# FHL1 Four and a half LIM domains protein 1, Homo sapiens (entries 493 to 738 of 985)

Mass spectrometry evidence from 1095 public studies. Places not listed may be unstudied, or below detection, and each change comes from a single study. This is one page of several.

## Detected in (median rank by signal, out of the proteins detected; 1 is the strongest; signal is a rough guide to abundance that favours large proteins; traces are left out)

* HMC3 cells  rank 2900 of 8100 (2 studies, 1400 to 4400)
* CHME3 cells  rank 2000 of 3800 (1 study)
* PEER cells  rank 1900 of 3400 (1 study)
* OVSAHO cells  rank 2300 of 5000 (1 study)
* iPSC-derived podocytes  rank 1900 of 3400 (1 study)
* A549 cells  rank 2600 of 6500 (16 studies, middle half 2200 to 2900)
* exocrine pancreas  rank 2500 of 5800 (2 studies, 2300 to 2700)
* monocyte-derived macrophages  rank 2200 of 4700 (2 studies, 1600 to 2900)
* Burkitt lymphoma tumor  rank 2300 of 4900 (1 study)
* LOUCY cells  rank 2000 of 3600 (1 study)
* KURAMOCHI cells  rank 2400 of 5100 (1 study)
* Ishikawa cells  rank 2400 of 5400 (2 studies, 2200 to 2600)
* activated CD4+ T cells  rank 1900 of 3400 (1 study)
* KG-1 cells  rank 2600 of 6000 (1 study)
* 1BR3-hTERT cells  rank 2900 of 7400 (1 study)
* OMM2.5 cells  rank 1900 of 3400 (1 study)
* breast tumor  rank 2100 of 4000 (4 studies, 1700 to 4300)
* peripheral blood AML blasts  rank 2500 of 5500 (1 study)
* neural stem cell spheroids  rank 1700 of 2600 (1 study)
* Ewing sarcoma xenograft tumors (Homo sapiens with Mus musculus)  rank 2500 of 5600 (1 study)
* T cells  rank 2300 of 4600 (4 studies, 840 to 3800)
* MEL202 R625G-DEG cells  rank 3100 of 7900 (1 study)
* C-28/I2 cells  rank 2100 of 3800 (1 study)
* iPS cells  rank 2000 of 3400 (5 studies, 1000 to 3300)
* A2780 cells  rank 2700 of 6100 (2 studies)
* dermal microvascular endothelial cells  rank 2900 of 6700 (2 studies, 2500 to 3200)
* HSMM-C3 cells  rank 2200 of 4100 (1 study)
* H226 cells  rank 2000 of 3100 (1 study)
* trophoblast stem cells  rank 2600 of 5200 (2 studies, 1000 to 4200)
* SU.86.86 cells  rank 3200 of 7900 (1 study)
* A431/CCKBR cells  rank 2100 of 3500 (1 study)
* CuFi-5 cells  rank 2200 of 3700 (1 study)
* colon goblet cells  rank 2900 of 6800 (1 study)
* OECM-1 cells  rank 2900 of 6700 (1 study)
* ERα-CALUX cells  rank 2500 of 4700 (1 study)
* MEG-01 cells  rank 3100 of 7300 (2 studies, 1100 to 5100)
* brain microvascular endothelial cells  rank 2600 of 4900 (5 studies, 1900 to 2700)
* NT2-D1 cells  rank 2600 of 5000 (1 study)
* colorectal adenoma  rank 2700 of 5200 (2 studies, 2400 to 3000)
* PeTa cells  rank 2200 of 3700 (1 study)
* monocyte-derived mature dendritic cells (Homo sapiens with Human alphaherpesvirus 1)  rank 2300 of 3900 (1 study)
* monocyte-derived mature dendritic cells (Homo sapiens with Human alphaherpesvirus 2)  rank 2300 of 3900 (1 study)
* pelvis bone marrow  rank 2800 of 5500 (1 study)
* Huh7 cells (Homo sapiens with Severe acute respiratory syndrome coronavirus 2)  rank 3200 of 7600 (1 study)
* HPAF-II cells  rank 2600 of 4900 (1 study)
* MDA-MB-415 cells  rank 2400 of 4000 (1 study)
* RH36 cells  rank 2500 of 4300 (1 study)
* intermediate monocytes  rank 2400 of 4100 (1 study)
* mature monocyte-derived dendritic cells (Homo sapiens with human herpesvirus 2)  rank 2400 of 3800 (1 study)
* Huh7 cells  rank 3300 of 7600 (5 studies, 2700 to 7400)
* A549 cells (Homo sapiens with Simian adenovirus Y25 with Severe acute respiratory syndrome coronavirus 2)  rank 3100 of 6400 (1 study)
* T47D cells  rank 2700 of 4800 (1 study)
* renal proximal tubular epithelial cells  rank 3400 of 7500 (1 study)
* OV81.2 cells  rank 3300 of 7200 (1 study)
* pancreatic cancer cell lines  rank 2300 of 3500 (1 study)
* medulloblastoma tumor  rank 3600 of 8300 (1 study)
* DU145 cells  rank 3000 of 6000 (1 study)
* monocyte-derived mature dendritic cells  rank 2500 of 3900 (1 study)
* MOLT-4 cells  rank 3000 of 5600 (2 studies, 2700 to 3200)
* JeKo-1 cells  rank 3000 of 5500 (1 study)
* mature monocyte-derived dendritic cells (Homo sapiens with human herpesvirus 1)  rank 2500 of 3800 (1 study)
* hepatocytes  rank 2700 of 4500 (1 study)
* BT-474 cells  rank 2800 of 4800 (1 study)
* honeycomb cyst airway  rank 2400 of 3500 (1 study)
* pericytes  rank 3300 of 6500 (1 study)
* renal proximal tubular epithelial cells (Homo sapiens with BK polyomavirus)  rank 3600 of 7500 (1 study)
* iPSC-derived cardioids  rank 2800 of 4600 (1 study)
* H460 cells  rank 3300 of 6500 (1 study)
* primary hepatocytes  rank 3100 of 5400 (2 studies, 2900 to 3300)
* AML blasts  rank 3200 of 5800 (2 studies, 2300 to 4000)
* OCI-AML2 cells  rank 3300 of 6100 (1 study)
* giant cell tumor of bone cells  rank 3500 of 7000 (1 study)
* SK-MEL-28 cells  rank 4400 of 11000 (1 study)
* bone marrow mesenchymal stem cells  rank 3500 of 7100 (1 study)
* pancreatic neuroendocrine neoplasm  rank 3600 of 7000 (1 study)
* MIA PaCa-2 cells  rank 3300 of 6100 (3 studies, 1800 to 3900)
* LM3 cells  rank 3100 of 5300 (1 study)
* SW620 cells  rank 3600 of 7200 (2 studies, 2900 to 4400)
* ChiPS4 cells  rank 2700 of 3900 (1 study)
* PLB-985 cells  rank 3300 of 5900 (1 study)
* NCI-H1568 cells  rank 3700 of 7200 (1 study)
* ML-2 cells  rank 3300 of 5800 (1 study)
* kidney tubules  rank 3100 of 5000 (1 study)
* A673 cells  rank 3500 of 6300 (1 study)
* U-87 MG cells  rank 3800 of 7400 (1 study)
* luminal progenitor cells  rank 3400 of 5800 (1 study)
* A549 cells (Homo sapiens with Human adenovirus C serotype 5)  rank 3300 of 5600 (1 study)
* MV4-11 cells  rank 4100 of 8400 (2 studies, 3700 to 4500)
* pericytes (Homo sapiens with Human immunodeficiency virus 1 with Severe acute respiratory syndrome coronavirus 2)  rank 3700 of 6500 (1 study)
* OCI-AML5 cells  rank 3500 of 5900 (1 study)
* AML cells  rank 3600 of 6300 (2 studies, 2700 to 4600)
* A549-hACE2 cells (Homo sapiens with Severe acute respiratory syndrome coronavirus 2)  rank 3700 of 6700 (1 study)
* A375 cells  rank 3500 of 5900 (8 studies, middle half 3200 to 4000)
* pericytes (Homo sapiens with Severe acute respiratory syndrome coronavirus 2)  rank 3700 of 6500 (1 study)
* A549-hACE2 cells  rank 3900 of 6700 (1 study)
* SW480 cells  rank 4300 of 8500 (3 studies, 1500 to 4400)
* Ramos cells  rank 3800 of 6600 (1 study)
* A549-ACE2 cells (Homo sapiens with Severe acute respiratory syndrome-related coronavirus)  rank 3600 of 5700 (1 study)
* vertebra bone marrow  rank 3600 of 5400 (1 study)
* AsPC-1 cells  rank 4000 of 6700 (1 study)
* organotypic epidermis  rank 4000 of 6700 (1 study)
* CD4+ CAR-T cells  rank 3500 of 5100 (1 study)
* SNU-423 cells  rank 4000 of 6600 (1 study)
* K562 cells  rank 4400 of 8100 (3 studies, 4200 to 5600)
* liver spheroids  rank 3900 of 5900 (1 study)
* THP-1 macrophages (Homo sapiens with Vaccinia virus)  rank 4300 of 7200 (1 study)
* colon cancer cells  rank 3900 of 6100 (1 study)
* THP-1 cells  rank 4200 of 6600 (2 studies, 4100 to 4200)
* TIG-3 cells  rank 4200 of 6700 (1 study)
* HMy2.C1R cells  rank 4700 of 7700 (1 study)
* WM239A cells  rank 4600 of 7100 (1 study)
* JJN-3 cells  rank 5200 of 8400 (1 study)
* HCT116 cells  rank 5000 of 7800 (5 studies, 2400 to 5600)
* hESC-derived organoids  rank 4900 of 7200 (1 study)
* gastric cancer cell lines  rank 5000 of 7500 (1 study)
* D283 Med cells  rank 5900 of 9600 (1 study)
* MDA-MB-468 cells  rank 6300 of 11000 (1 study)

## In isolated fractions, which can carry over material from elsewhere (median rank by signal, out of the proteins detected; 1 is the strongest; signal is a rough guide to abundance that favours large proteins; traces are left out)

* skeletal muscle, mitochondria-enriched fraction  rank 19 of 1100 (1 study)
* aorta, heparin cation exchange peak  rank 36 of 1900 (1 study)
* aorta, anion exchange late peak  rank 50 of 1200 (1 study)
* aorta, whole extract  rank 61 of 1200 (1 study)
* iPSC-derived astrocytes, culture medium  rank 100 of 3100 (1 study)
* aorta, anion exchange early peak  rank 65 of 1200 (1 study)
* appendix, lysosome-enriched fraction  rank 120 of 2100 (1 study)
* LAPC-4 cells, extracellular vesicles  rank 210 of 5600 (1 study)
* breast adipose tissue, extracellular vesicles  rank 130 of 2300 (1 study)
* fibroblasts, cytosol  rank 270 of 6100 (1 study)
* fibroblasts, cytosol (Homo sapiens with Murine respirovirus)  rank 300 of 5900 (1 study)
* platelets, secretome  rank 170 of 1900 (1 study)
* frontal cortex, sarkosyl-insoluble fraction  rank 180 of 2100 (1 study)
* HEK293F cells, cytoplasm  rank 330 of 5700 (1 study)
* kidney machine perfusate, depleted of abundant proteins  rank 110 of 600 (1 study)
* iPSC-derived astrocytes, extracellular vesicles  rank 300 of 3600 (1 study)
* lung, soluble fraction  rank 240 of 2300 (1 study)
* platelets, extracellular vesicles  rank 94 of 340 (1 study)
* skin, cellular extract  rank 220 of 1500 (1 study)
* placenta, extracellular matrix  rank 190 of 1100 (1 study)
* glioblastoma cells, culture medium  rank 290 of 2400 (1 study)
* retina, lysis buffer extract  rank 430 of 4400 (1 study)
* substantia nigra, neuromelanin granules  rank 270 of 1800 (1 study)
* Expi293F cells, extracellular vesicles  rank 350 of 2900 (1 study)
* fibroblasts, mitochondria-enriched membranes  rank 360 of 3100 (1 study)
* lung, insoluble fraction  rank 240 of 1400 (1 study)
* foreskin fibroblasts, cytoplasm  rank 510 of 5900 (1 study)
* aortic valve, core matrisome extract  rank 190 of 740 (1 study)
* myotubes, culture medium  rank 350 of 2500 (1 study)
* brain, sarkosyl-insoluble fraction  rank 360 of 2500 (1 study)
* BJ fibroblasts, protein aggregates  rank 280 of 1500 (1 study)
* retina, RIPA buffer extract  rank 490 of 4600 (1 study)
* HUVEC, culture medium  rank 400 of 3100 (1 study)
* HEK293 cells, nucleoplasm  rank 420 of 3400 (1 study)
* HFFF-TERT fibroblasts, cell surface  rank 310 of 1900 (2 studies, 270 to 360)
* cancer-associated myofibroblasts, culture medium  rank 250 of 1000 (1 study)
* bone marrow mesenchymal stem cells, culture medium  rank 230 of 870 (1 study)
* virions (Human betaherpesvirus 5 with Homo sapiens)  rank 340 of 1800 (1 study)
* HEK293F cells, cytosol  rank 440 of 2900 (1 study)
* HBEC34-KT cells, culture medium  rank 580 of 5000 (1 study)
* iPSC-derived astrocytes, extracellular vesicles (Homo sapiens with JC polyomavirus)  rank 490 of 3600 (1 study)
* blood plasma, depleted of abundant proteins  rank 450 of 3000 (3 studies, 160 to 600)
* HEK293F cells, nucleus  rank 590 of 5100 (1 study)
* angular gyrus, Sarkosyl-soluble fraction  rank 530 of 4000 (1 study)
* spinal cord, synaptoneurosomes  rank 670 of 5500 (1 study)
* frontal cortex, high-speed pellet  rank 310 of 1100 (1 study)
* ASC52telo cells, extracellular vesicles  rank 590 of 3700 (1 study)
* NGP cells, plasma membrane  rank 720 of 5500 (1 study)
* RPE1 cells, DNA-protein cross-links  rank 460 of 2200 (1 study)
* fibroblasts, culture medium  rank 420 of 1700 (1 study)
* HIPEC cells, extracellular vesicles  rank 490 of 2200 (1 study)
* HF-TERT fibroblasts, cell surface (Homo sapiens with human cytomegalovirus)  rank 430 of 1700 (1 study)
* blood plasma, extracellular vesicles  rank 580 of 2700 (2 studies, 350 to 820)
* A549 cells, late endosomes (Homo sapiens with Influenza A virus)  rank 970 of 7200 (1 study)
* white matter, extracellular vesicles  rank 700 of 3500 (1 study)
* pancreatic cancer cell lines, cell surface  rank 720 of 3600 (1 study)
* neuroblastoma xenograft, plasma membrane  rank 810 of 4300 (1 study)
* HIPEC cells, extracellular vesicles (Homo sapiens with Human betaherpesvirus 5)  rank 590 of 2300 (1 study)
* T128 cells, cell surface  rank 670 of 2800 (1 study)
* HEK293T cells, FUS droplets  rank 620 of 2400 (1 study)
* HEK293F cells, sucrose cushion pellet  rank 590 of 2000 (1 study)
* IMR-90 cells, insoluble fraction  rank 1100 of 7300 (1 study)
* engineered vascular tissue, ECM-enriched extract (guanidine)  rank 1200 of 7800 (1 study)
* brain microvascular endothelial cells, extracellular vesicles  rank 750 of 2900 (1 study)
* PANC-1 cells, culture medium  rank 790 of 2800 (1 study)
* HEK293 cells, cytosol  rank 880 of 3500 (1 study)
* lung cancer cell lines, culture medium  rank 980 of 4100 (1 study)
* vascular smooth muscle cells, extracellular vesicles  rank 990 of 3900 (1 study)
* NBL-S cells, plasma membrane  rank 1100 of 4800 (1 study)
* MDA-MB-231 cells, cytosol  rank 1100 of 4200 (1 study)
* SH-SY5Y cells, plasma membrane  rank 1200 of 4600 (1 study)
* cerebral cortex, microvessels  rank 1500 of 6100 (1 study)
* HEK293 cells, soluble fraction  rank 1300 of 4300 (1 study)
* SW480 cells, culture medium  rank 1400 of 5100 (1 study)
* fibroblasts, organelles (Homo sapiens with Murine respirovirus)  rank 1600 of 6700 (1 study)
* BLaER1 cells, chromatin  rank 1400 of 4800 (1 study)
* fibroblasts, organelles  rank 1800 of 6700 (1 study)
* engineered vascular tissue, soluble extract  rank 2000 of 8100 (1 study)
* HEK293T cells, microsomes  rank 1800 of 6400 (1 study)
* angular gyrus, sarkosyl-insoluble fraction  rank 2100 of 7500 (1 study)

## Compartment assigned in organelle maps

* cytosol  HFFF2 cells, SGBS adipocytes, SGBS preadipocytes, A549 cells
* cytoplasm  MRC-5 cells, fibroblasts

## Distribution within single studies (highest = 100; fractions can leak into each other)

* thyroid cancer cells 100, kidney cancer cell lines 39, autonomic ganglia cancer cell lines 37, ovary cancer cell lines 26, down to esophagus cancer cell lines 4
* HCC1569 cells 100, BT-549 cells 75, MCF7 cells 23, HCC1187 cells 23, down to SK-BR-3 cells 11
* HCC1143 cells 100, MDA-MB-157 cells 30, HCC38 cells 17, SUM149PT cells 14, down to T47D cells 8
* hepatic stellate cells 100, liver sinusoidal endothelial cells 31, Kupffer cells 6, hepatocytes 1
* foreskin fibroblasts 100, embryoid bodies 67, induced pluripotent stem cells 23
* induced pluripotent stem cells 100, RKO cells 9, HT-29 cells 7
* foreskin fibroblasts 100, embryoid bodies 95, embryonic stem cells 48
* foreskin fibroblasts 100, embryonic stem cells 80, embryoid bodies 43
* Caki-2 cells 100, Caki-1 cells 55, ECRF24 cells 47, A-498 cells 43, down to ACHN cells 32
* SEM cells cell surface 100, TOM-1 cells cell surface 47
* subcutis 100, dermis 39, epidermis 9, stratum corneum 8
* KG-1a cells 100, RS4;11 cells 70, Kasumi-1 cells 38, SKM-1 cells 35, down to OCI-AML3 cells 3
* RPMI-7951 cells 100, G-361 cells 62, A375 cells 42, SK-MEL-1 cells 32, down to SH-4 cells 16
* TMD5 cells 100, SEM cells 90, Kasumi-10 cells 85, NALL-1 cells 72, down to COG-LL-356h cells 17
* KYSE-270 cells 100, COR-L24 cells 86, SU.86.86 cells 61
* foreskin fibroblasts 100, embryonic stem cells 22, 2102Ep cells 9
* HUVEC 100, iPSC-derived endothelial cells 46, induced pluripotent stem cells 11
* SK-N-AS cells 100, HEK293T cells 78, Jurkat cells 18, CAL-33 cells 5
* adipocytes 100, white adipose tissue 53, stromal vascular fraction 17
* U2OS cells 100, HEK293T cells 76, RPE1 cells 12, HCT116 cells 9
* SNU-182 cells 100, SNU-387 cells 23, PH5CH hepatocytes 6, HLE cells 2, down to HuH-6 cells 1
* LPS141 cells 100, NCI-H2030 cells 99, MCF7 cells 74, NCI-H1975 cells 46, down to A431 cells 25
* MM.1S cells extracellular vesicles 100, U266 cells extracellular vesicles 9, H929 cells extracellular vesicles 6
* lung cancer cell lines culture medium 100, cancer-associated fibroblasts culture medium 77, colorectal cancer cell lines culture medium 45, pancreatic cancer cell lines culture medium 44
* SW1990 cells 100, PANC-1 cells 29, MIA PaCa-2 cells 25, Panc 10.05 cells 25, down to AsPC-1 cells 19
* HEK293 cells 100, Jurkat cells 27, U2OS cells 20, GAMG cells 20, down to LNCaP cells 1
* SNU-182 cells 100, SNU-387 cells 23, PH5CH-LTm cells 8, PH5CH cells 6, down to Huh-6 cells 1
* NCI-H23 cells culture medium 100, NCI-H1975 cells culture medium 3
* pancreatic stellate cells 100, PANC-1 and stellate cell co-culture 24, PANC-1 cells 18
* pancreatic stellate cells 100, PANC-1 and stellate cell co-culture 24, PANC-1 cells 13
* SK-OV-3 cells 100, CaOV3 cells 66, JHOC-5 cells 58, ES-2 cells 28, down to NIH:OVCAR-3 cells 6
* gastric tumor stroma 100, gastric tumor tissue immune cells 23
* fractions of neural stem cells: cytosol 100, whole 78, nucleus 45
* BT-549 cells 100, MDA-MB-231 cells 8, MCF10A cells 6
* fractions of HEK293T cells: whole 100, microsomes 91, REEP5-positive ER membrane vesicles 21

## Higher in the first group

* doxycycline-induced EWSR1-FLI1 knockdown vs untreated, in human A673 Ewing sarcoma cells with doxycycline-inducible EWSR1-FLI1 shRNA: 5.9× (n=3)
* TGS1 knockdown vs control shRNA, in human acute myeloid leukaemia cells: 1.6× (n=3)
* osteogenic induction for 14 days vs growth medium (day 0), mock control cells, in human ASC/TERT1 adipose-derived mesenchymal stem cells carrying an empty vector: 14× (n=3)
* osteogenic induction for 14 days vs growth medium (day 0), control shRNA cells, in human ASC/TERT1 adipose-derived mesenchymal stem cells carrying a control shRNA vector: 6.9× (n=3)
* 3 months after liposomal amphotericin B treatment vs active disease before treatment, in plasma-derived extracellular vesicles from patients with visceral leishmaniasis: 2.1× (n=3, technical repeats)
* BT-549 triple-negative breast cancer cells vs non-tumorigenic MCF-10A cells, in human BT-549 breast cancer cells vs human MCF-10A breast epithelial cells: 16× (n=9)
* SARS-CoV-2 infection (24 h) vs mock, in human Calu-3 cells: 1.5× (n=3)
* tazemetostat vs DMSO, wild-type HIV-1 infection, in human CD4+ T cells infected in vitro with wild-type HIV-1: 1.9× (n=6)
* day 25 vs day 0 of differentiation, in human cerebral organoids derived from stem cells: 1.5× (n=4)
* day 43 vs day 0 of differentiation, in human cerebral organoids derived from stem cells: 1.5× (n=4)
* day 70 vs day 0 of differentiation, in human cerebral organoids derived from stem cells: 1.9× (n=4)
* day 120 vs day 0 of differentiation, in human cerebral organoids derived from stem cells: 2.7× (n=4)